**Fecal bile acids in centenarians compared with young adults**

Stool from Japanese centenarians (over 100 years old) and young adults (21-55) was analysed with a targeted LC-MS/MS bile acid panel. Primary bile acids come from the liver, and gut bacteria deconjugate them and turn them into secondary bile acids and many isomers. Centenarians were reported to carry gut microbes able to make unusual lithocholic acid isomers.

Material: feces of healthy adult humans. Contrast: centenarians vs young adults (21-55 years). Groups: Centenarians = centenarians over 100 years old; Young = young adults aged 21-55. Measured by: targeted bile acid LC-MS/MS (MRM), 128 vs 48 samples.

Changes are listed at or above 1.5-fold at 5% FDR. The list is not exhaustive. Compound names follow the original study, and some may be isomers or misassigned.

Of 36 compounds tested, 2 were higher and 10 lower in “Centenarians” than in “Young”.

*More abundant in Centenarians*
Name	Fold change
Isoallolithocholic acid	17-fold
Allolithocholic acid	10-fold

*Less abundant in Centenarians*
Compound	Fold change
Ursocholic acid	22-fold
Cholic acid	12-fold
Ursodeoxycholic acid	11-fold
Taurochenodeoxycholic acid	7.4-fold
Taurocholic acid	6.9-fold
Hyocholic acid	6.9-fold
3-Oxocholic acid	6.6-fold
Chenodeoxycholic acid	6.4-fold
7-Oxocholic acid	5.6-fold
Glycocholic acid	3.8-fold

Allolithocholic and isoallolithocholic acids, products of a bacterial pathway that runs through 3-oxo intermediates, are higher in centenarians. Cholic and chenodeoxycholic acid, their taurine conjugates, glycocholic acid, and the 7β-epimers ursodeoxycholic and ursocholic acid are lower. This is a cross-sectional comparison, so diet, medication and bowel transit may contribute alongside age.